Title: Cupriavidus metallidurans upp Uracil phosphoribosyltransferase [Q1LEJ4]

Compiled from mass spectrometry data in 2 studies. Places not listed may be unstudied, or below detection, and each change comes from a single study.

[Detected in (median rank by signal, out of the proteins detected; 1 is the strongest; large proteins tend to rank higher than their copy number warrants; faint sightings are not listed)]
- cultured cells [rank 820 of 1900 (2 studies, 480 to 1200)]

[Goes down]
- copper (24 h) vs untreated [Cupriavidus metallidurans CH34 cells in mineral water]: 3.9× (n=3)
- copper (5 days) vs untreated [Cupriavidus metallidurans CH34 cells in mineral water]: 3.4× (n=3)
- copper ions (2 days) vs untreated [Cupriavidus metallidurans CH34 cells in mineral water]: 2.1× (n=3)